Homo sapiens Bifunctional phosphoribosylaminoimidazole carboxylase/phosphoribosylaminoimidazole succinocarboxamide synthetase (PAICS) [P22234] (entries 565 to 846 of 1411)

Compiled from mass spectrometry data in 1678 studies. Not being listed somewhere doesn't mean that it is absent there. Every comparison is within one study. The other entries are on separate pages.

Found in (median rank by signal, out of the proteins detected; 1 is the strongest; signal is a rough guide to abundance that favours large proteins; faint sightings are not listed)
- iPSC-derived cardioids | #600 of 4600 (1 study)
- stratum corneum | #530 of 3500 (1 study)
- dermal fibroblasts | #650 of 5300 (10 studies, middle half 520 to 1000)
- olfactory bulb | #490 of 3000 (2 studies, 360 to 620)
- entorhinal cortex | #620 of 4800 (1 study)
- naive T cells | #660 of 5400 (1 study)
- SF188 cells | #470 of 2800 (1 study)
- intestinal organoids | #310 of 1200 (2 studies, 140 to 480)
- ReN-derived astrocytes | #430 of 2300 (1 study)
- SiHa cells | #340 of 1400 (1 study)
- OCI-AML2 cells | #650 of 5200 (2 studies, 280 to 1000)
- skin organoid epidermis | #750 of 7100 (1 study)
- CA1 region of hippocampus | #660 of 5300 (1 study)
- MKN45 cells | #450 of 2400 (1 study)
- kidney organoids | #560 of 3800 (2 studies, 510 to 620)
- HSMM-C3 cells | #580 of 4100 (1 study)
- bone marrow mesenchymal stem cells | #580 of 4000 (3 studies, 550 to 660)
- Flp-In T-REx 293 cells | #830 of 8300 (1 study)
- blastocyst | #690 of 5800 (1 study)
- CD8+ T cell clones | #490 of 2800 (1 study)
- amygdala | #380 of 1700 (1 study)
- liver metastasis | #770 of 7000 (1 study)
- VM-Cub-1 cells | #450 of 2400 (1 study)
- naive pluripotent stem cells | #610 of 4300 (1 study)
- breast tumor | #560 of 3700 (8 studies, middle half 540 to 740)
- cerebral thrombus | #210 of 530 (1 study)
- premotor cortex | #560 of 3700 (1 study)
- tumor interstitial fluid | #350 of 1400 (2 studies, 250 to 440)
- C3A cells | #550 of 3400 (1 study)
- NCI-H929 cells | #870 of 8500 (1 study)
- brainstem | #600 of 4000 (1 study)
- astrocytes (Homo sapiens with Severe acute respiratory syndrome coronavirus 2) | #710 of 5600 (1 study)
- NCM460 cells | #350 of 1300 (1 study)
- maternal-fetal contact region | #330 of 1200 (1 study)
- blood outgrowth endothelial cells | #870 of 8300 (1 study)
- brain | #650 of 4700 (5 studies, 510 to 1100)
- chronic lymphocytic leukemia cells | #590 of 3800 (3 studies, 210 to 820)
- SGBS preadipocytes | #490 of 2600 (1 study)
- urothelial tumoroids | #590 of 3800 (1 study)
- hepatocytes | #570 of 3500 (7 studies, 500 to 1100)
- tumor | #760 of 6200 (1 study)
- jejunal mucosa | #780 of 6400 (1 study)
- myospheres | #480 of 2500 (1 study)
- CD4+CCR6+ T cells | #690 of 5000 (1 study)
- PANC-1 and stellate cell co-culture | #460 of 2200 (1 study)
- KGN cells | #630 of 4100 (3 studies, 560 to 1200)
- iPSC-derived microglia | #790 of 6500 (3 studies, 750 to 1000)
- OV231 cells | #840 of 7200 (1 study)
- perirhinal cortex | #690 of 4900 (1 study)
- skin fibroblasts | #630 of 4100 (9 studies, middle half 430 to 910)
- aortic smooth muscle cells | #720 of 5300 (1 study)
- menstrual blood-derived mesenchymal stem cells | #350 of 1300 (1 study)
- endothelial colony forming cells | #910 of 8300 (1 study)
- myoblasts | #510 of 2700 (2 studies, 250 to 780)
- HaCaT cells | #470 of 2200 (10 studies, middle half 420 to 490)
- Tig120 fibroblasts | #590 of 3500 (1 study)
- lung microvascular endothelial cells | #680 of 4600 (1 study)
- hepatocyte-like cells | #580 of 3300 (1 study)
- memory T cells | #760 of 5500 (1 study)
- dorsolateral prefrontal cortex | #540 of 2800 (1 study)
- skin-derived mast cells | #650 of 4100 (1 study)
- pancreatic ductal adenocarcinoma xenograft (Homo sapiens with Mus musculus) | #540 of 2800 (1 study)
- RERF-LC-KJ cells | #590 of 3300 (1 study)
- skin tumor | #830 of 6500 (1 study)
- oral squamous cell carcinoma tissue | #430 of 1700 (1 study)
- meibomian gland carcinoma cells | #650 of 3800 (1 study)
- cardiac organoids | #770 of 5200 (2 studies, 530 to 1000)
- K029A cells | #880 of 6600 (1 study)
- HepaRG cells | #510 of 2200 (3 studies, 490 to 550)
- substantia nigra | #760 of 4800 (3 studies, 530 to 970)
- hTERT-BJ-5ta fibroblasts | #520 of 2300 (1 study)
- granulosa cells | #690 of 4000 (4 studies, 390 to 1200)
- astrocytes (Homo sapiens with Human immunodeficiency virus 1 with Severe acute respiratory syndrome coronavirus 2) | #820 of 5600 (1 study)
- OMM2.3 cells | #630 of 3300 (1 study)
- THP-1 cells (Homo sapiens with Mycobacterium marinum) | #610 of 3100 (1 study)
- 2-cell embryo | #860 of 6100 (1 study)
- MDA-MB-435 cells | #500 of 2000 (1 study)
- mature monocyte-derived dendritic cells (Homo sapiens with human herpesvirus 1) | #680 of 3800 (1 study)
- hippocampal graft (Homo sapiens with Mus musculus) | #980 of 7600 (1 study)
- cerebellum | #680 of 3700 (5 studies, 420 to 820)
- HFF-1 cells | #770 of 4700 (4 studies, 440 to 910)
- esophagus | #590 of 2800 (6 studies, 420 to 820)
- proximal tubular epithelial cells | #900 of 6400 (1 study)
- pancreatic β-like cell spheroids | #550 of 2400 (1 study)
- pancreatic neuroendocrine neoplasm | #950 of 7000 (1 study)
- HFFF2 cells | #930 of 6700 (1 study)
- iPSC-derived skeletal muscle cells | #390 of 1200 (1 study)
- endometrial organoids | #370 of 1100 (1 study)
- KM12 cells | #860 of 5500 (2 studies, 540 to 1200)
- MCF7-TR cells | #410 of 1300 (1 study)
- kidney tubulointerstitium | #960 of 6800 (1 study)
- seminal vesicle | #500 of 1800 (1 study)
- fibroblasts (Homo sapiens with Murine respirovirus) | #990 of 7300 (1 study)
- cerebellar white matter | #350 of 890 (1 study)
- colon mucosa | #710 of 3700 (4 studies, 680 to 740)
- adipose-derived stem cells | #650 of 3100 (1 study)
- hippocampus | #750 of 4100 (4 studies, 690 to 790)
- colorectal adenoma | #850 of 5200 (2 studies, 770 to 920)
- HEK293T cells (Homo sapiens with Human immunodeficiency virus 1) | #330 of 800 (1 study)
- fibroblasts | #900 of 5700 (6 studies, 520 to 1300)
- melanoma tumor | #620 of 2700 (1 study)
- pancreatic ductal adenocarcinoma cells | #460 of 1400 (1 study)
- H1944 cells | #630 of 2700 (1 study)
- H1688 cells | #570 of 2200 (1 study)
- temporal lobe | #750 of 3800 (1 study)
- iris | #640 of 2800 (1 study)
- CHP-212 cells | #540 of 1900 (1 study)
- semen | #440 of 1300 (2 studies, 420 to 450)
- frontal cortex | #750 of 3700 (5 studies, 370 to 1000)
- monocyte-derived mature dendritic cells (Homo sapiens with Human alphaherpesvirus 1) | #770 of 3900 (1 study)
- HFFF2 cells (Homo sapiens with Human betaherpesvirus 5) | #1000 of 6800 (1 study)
- colon | #820 of 4300 (8 studies, middle half 760 to 970)
- pelvis bone marrow | #920 of 5500 (1 study)
- striatum | #360 of 840 (1 study)
- ACH-3P cells | #640 of 2600 (1 study)
- EBC-1 cells | #890 of 5000 (2 studies, 540 to 1200)
- pancreatic tumor | #900 of 5100 (4 studies, 790 to 1200)
- blood platelets | #640 of 2600 (4 studies, 450 to 760)
- oocytes | #550 of 1900 (1 study)
- occipital cortex | #780 of 3800 (1 study)
- myotubes | #640 of 2500 (3 studies, 300 to 880)
- monocytes | #690 of 2900 (4 studies, 580 to 1000)
- white matter | #650 of 2600 (5 studies, 560 to 850)
- bone marrow stromal cells | #680 of 2800 (2 studies, 590 to 780)
- regulatory T cells | #720 of 3100 (1 study)
- BPH1 cells | #520 of 1600 (1 study)
- naive B cells | #750 of 3300 (2 studies, 600 to 890)
- blood neutrophils | #810 of 3800 (9 studies, middle half 730 to 890)
- skull | #850 of 4200 (2 studies, 640 to 1100)
- vertebral bone marrow | #360 of 760 (1 study)
- mammary xenograft tumor (Homo sapiens with Mus musculus) | #1200 of 8100 (1 study)
- metastatic tumor | #600 of 2100 (1 study)
- parietal cortex | #810 of 3700 (1 study)
- germinal vesicle oocytes | #1000 of 6000 (1 study)
- breast lobules | #410 of 900 (1 study)
- bone marrow mesenchymal stromal cells | #940 of 4800 (2 studies, 680 to 1200)
- breast cell lines | #660 of 2300 (1 study)
- synovial fibroblasts | #870 of 4100 (2 studies, 650 to 1100)
- neutrophils | #730 of 2900 (5 studies, 490 to 1600)
- honeycomb cyst airway | #810 of 3500 (1 study)
- small intestine epithelium | #410 of 890 (1 study)
- cerebellar cortex | #460 of 1100 (2 studies, 310 to 620)
- myoblasts (Homo sapiens with Zika virus) | #780 of 3300 (1 study)
- glioblastoma stem cells | #750 of 2900 (2 studies, 180 to 1300)
- distal colon | #550 of 1600 (1 study)
- platelets | #800 of 3300 (6 studies, 260 to 1300)
- testis | #860 of 3900 (2 studies, 640 to 1100)
- peripheral blood mononuclear cells | #1100 of 5900 (5 studies, 410 to 1200)
- bile | #630 of 2000 (2 studies, 610 to 640)
- mature monocyte-derived dendritic cells (Homo sapiens with human herpesvirus 2) | #860 of 3800 (1 study)
- DKFZ-BT66 cells | #1100 of 5700 (1 study)
- H1975 cells | #770 of 3000 (1 study)
- WI-38 cells | #700 of 2500 (1 study)
- spinal cord | #400 of 820 (1 study)
- endometrium | #890 of 4000 (1 study)
- epidermal keratinocytes | #770 of 2900 (3 studies, 560 to 1100)
- pleura | #1100 of 5500 (1 study)
- ABC-1 cells | #820 of 3300 (1 study)
- pancreatic tumor epithelium | #800 of 3200 (1 study)
- pancreatic islets | #980 of 4700 (3 studies, 680 to 1200)
- cerebral cortex | #970 of 4600 (6 studies, 280 to 1100)
- D283 Med cells | #1400 of 9600 (1 study)
- amniotic fluid cells | #750 of 2700 (1 study)
- right atrium | #1000 of 5200 (2 studies, 970 to 1100)
- dentate gyrus | #1000 of 4900 (1 study)
- synovial membrane | #1200 of 7000 (1 study)
- liver microtissues | #530 of 1300 (1 study)
- vertebra bone marrow | #1100 of 5400 (1 study)
- proximal colon | #580 of 1600 (1 study)
- jejunal enterocytes | #1200 of 6200 (1 study)
- prostate | #740 of 2500 (4 studies, 380 to 1400)
- air-liquid interface bronchial epithelial cultures (Homo sapiens with Rhinovirus C) | #640 of 1900 (1 study)
- temporal cortex | #1000 of 4800 (2 studies, 830 to 1200)
- subplate | #430 of 830 (1 study)
- lung tumor | #1000 of 4700 (5 studies, 590 to 1000)
- monocyte-derived mature dendritic cells (Homo sapiens with Human alphaherpesvirus 2) | #930 of 3900 (1 study)
- conventional CD4+ T cells | #810 of 3000 (1 study)
- coronary artery smooth muscle cells | #890 of 3600 (2 studies, 860 to 930)
- thrombus | #630 of 1800 (2 studies, 340 to 920)
- cardiac fibroblasts | #840 of 3200 (2 studies, 560 to 1100)
- tear fluid | #780 of 2700 (6 studies, 570 to 1000)
- follicular fluid | #470 of 980 (1 study)
- ileum | #900 of 3500 (1 study)
- thyroid | #660 of 1900 (3 studies, 430 to 1000)
- CuFi-5 cells | #920 of 3700 (1 study)
- epidermis | #690 of 2100 (4 studies, 450 to 920)
- QH cells | #900 of 3500 (1 study)
- cardiac microtissue | #870 of 3300 (1 study)
- lung | #970 of 4000 (8 studies, middle half 860 to 1500)
- breast | #990 of 4200 (4 studies, 620 to 1300)
- CD8+ T cells | #740 of 2400 (4 studies, 100 to 1100)
- skeletal muscle organoids | #460 of 920 (1 study)
- hepatic stellate cells | #1200 of 6400 (1 study)
- differentiated neurons | #870 of 3200 (1 study)
- skin | #830 of 2900 (11 studies, middle half 600 to 1000)
- monocytes (Homo sapiens with Zika virus) | #830 of 2800 (1 study)
- vagina (microbial community with Homo sapiens) | #360 of 520 (1 study)
- skull bone marrow | #1000 of 4300 (1 study)
- sweat | #480 of 920 (2 studies, 470 to 490)
- hepatocyte spheroids | #890 of 3200 (3 studies, 680 to 1200)
- HFFF-TERT fibroblasts (Homo sapiens with Human betaherpesvirus 5) | #1300 of 7000 (2 studies, 1100 to 1600)
- amnion | #740 of 2100 (1 study)
- terminal ileum | #630 of 1500 (1 study)
- exocrine pancreas | #1200 of 5800 (2 studies, 1200 to 1300)
- pancreas | #980 of 3600 (6 studies, 890 to 2200)
- left atrium | #1200 of 5300 (1 study)
- stem cell-derived islets | #1100 of 4700 (1 study)
- HFF-1 cells (Homo sapiens with Human betaherpesvirus 5) | #1200 of 5100 (1 study)
- uterine fluid | #810 of 2400 (1 study)
- adipocytes | #1000 of 3700 (2 studies, 240 to 1800)
- motor cortex | #920 of 3000 (1 study)
- iPSC-derived macrophages | #1100 of 4500 (4 studies, 780 to 1600)
- rectal cancer | #1100 of 4000 (1 study)
- induced hepatocytes | #1300 of 5900 (1 study)
- testicular peritubular cells | #850 of 2600 (2 studies, 790 to 910)
- oral squamous cell carcinoma | #1100 of 4600 (1 study)
- pheochromocytoma cells | #1000 of 3600 (1 study)
- mature monocyte-derived dendritic cells | #1100 of 3800 (1 study)
- umbilical cord blood | #810 of 2200 (1 study)
- urinary bladder | #1200 of 4600 (1 study)
- intermediate monocytes | #1100 of 4100 (1 study)
- kidney cortex | #970 of 3100 (3 studies, 460 to 1000)
- blood | #530 of 950 (3 studies, 400 to 640)
- inner limiting membrane | #460 of 670 (1 study)
- HFF-1 cells (Homo sapiens with Monkeypox virus) | #980 of 3000 (1 study)
- CD3+ T cells | #990 of 3100 (1 study)
- colon submucosa/wall | #970 of 3000 (1 study)
- alveolar type 2 epithelial cells | #910 of 2600 (1 study)
- meninges | #940 of 2800 (2 studies, 880 to 1000)
- pancreatic stroma | #1300 of 5300 (1 study)
- brown adipocytes | #1000 of 3100 (1 study)
- Purkinje cells | #1100 of 3400 (1 study)
- left ventricle | #1300 of 5000 (5 studies, 940 to 2000)
- retina | #1200 of 4100 (2 studies, 720 to 1600)
- placenta | #830 of 2100 (2 studies, 270 to 1400)
- tonsil | #1100 of 3600 (2 studies, 1000 to 1200)
- epiretinal membrane | #620 of 1200 (1 study)
- valve interstitial cells | #1600 of 7600 (1 study)
- adrenal gland | #1500 of 6300 (3 studies, 1400 to 1600)
- cortical plate | #950 of 2600 (1 study)
- ovary | #1100 of 3600 (2 studies, 900 to 1400)
- right ventricle myocardium | #980 of 2600 (1 study)
- fibroblastic foci | #990 of 2700 (1 study)
- nasal mucosa | #1200 of 4000 (1 study)
- meningioma | #770 of 1600 (2 studies, 520 to 1000)
- aortic valve | #1200 of 3800 (1 study)
- thoracic aorta | #1600 of 6800 (1 study)
- anus | #970 of 2600 (1 study)
- prefrontal cortex | #780 of 1600 (3 studies, 380 to 890)
- monocyte-derived mature dendritic cells | #1200 of 3900 (1 study)
- chorionic villi | #540 of 770 (1 study)
- thyroid gland | #1200 of 4000 (3 studies, 920 to 1700)
- foreskin fibroblasts | #1100 of 3000 (3 studies, 340 to 1200)
- bronchial epithelial cells (Homo sapiens with Severe acute respiratory syndrome-related coronavirus) | #1400 of 5400 (1 study)
- esophageal epithelium | #980 of 2500 (1 study)
- bronchial epithelial cells (Homo sapiens with Severe acute respiratory syndrome coronavirus 2) | #1500 of 5400 (1 study)
- monocyte-derived macrophages | #1400 of 5000 (8 studies, middle half 1100 to 1500)
- skeletal muscle | #1000 of 2700 (11 studies, middle half 670 to 1400)
- VL-17A cells | #1600 of 6100 (1 study)
- adipose tissue mast cells | #1100 of 3000 (1 study)
- ocular surface | #810 of 1600 (1 study)
- liver spheroids | #1300 of 3700 (2 studies, 940 to 1600)
- sonicate fluid | #890 of 1900 (2 studies, 560 to 1200)
- pancreatic tumor stroma | #900 of 1900 (1 study)
- kidney | #1200 of 3200 (7 studies, 760 to 1500)
- heart left ventricle | #1500 of 5500 (3 studies, 1400 to 1600)
- glomeruli | #1200 of 3400 (2 studies, 310 to 2100)
- gingival crevicular fluid (Homo sapiens with microbial community) | #1000 of 2500 (1 study)
- duodenum | #820 of 1500 (1 study)
- tear fluid and conjunctival cells | #700 of 1100 (1 study)
- subcutaneous adipose tissue | #1200 of 3100 (4 studies, 920 to 2000)
- spleen | #1200 of 3200 (1 study)
- femoral artery | #1300 of 3600 (1 study)
- gingival epithelial cells | #720 of 1100 (1 study)
- craniopharyngioma | #1300 of 3600 (1 study)
- tumor-associated macrophages | #1500 of 4700 (2 studies, 1100 to 1900)
- right atrial appendage | #1400 of 3900 (1 study)
- HBLAK cells | #1100 of 2400 (1 study)
- carotid atherosclerotic plaque | #1500 of 4400 (1 study)
- macrophages | #1300 of 3600 (2 studies, 1200 to 1500)
- small airway | #1100 of 2600 (1 study)
- placental villi (Homo sapiens with Zika virus) | #1300 of 3200 (1 study)